DNA protection during starvation protein (dps) in Salmonella enterica [FQ312003.1_prot_CBW16904.1_805]

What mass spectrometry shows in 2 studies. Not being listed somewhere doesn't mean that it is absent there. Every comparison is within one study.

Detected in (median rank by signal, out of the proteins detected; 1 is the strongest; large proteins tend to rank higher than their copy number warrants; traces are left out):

cultured cells | #250 of 1600 (2 studies, 81 to 420)

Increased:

1 mM indole vs mock, in Salmonella enterica serovar Typhimurium SL1344 cultures grown in LB 0.3 M NaCl for 4 h: 1.3-fold (n=4)
1 mM 3-methylindole vs mock, in Salmonella enterica serovar Typhimurium SL1344 cultures grown in LB 0.3 M NaCl for 4 h: 1.4-fold (n=4)
1 mM 6-methylindole vs mock, in Salmonella enterica serovar Typhimurium SL1344 cultures grown in LB 0.3 M NaCl for 4 h: 1.4-fold (n=4)
1 mM 7-methylindole vs mock, in Salmonella enterica serovar Typhimurium SL1344 cultures grown in LB 0.3 M NaCl for 4 h: 1.6-fold (n=4)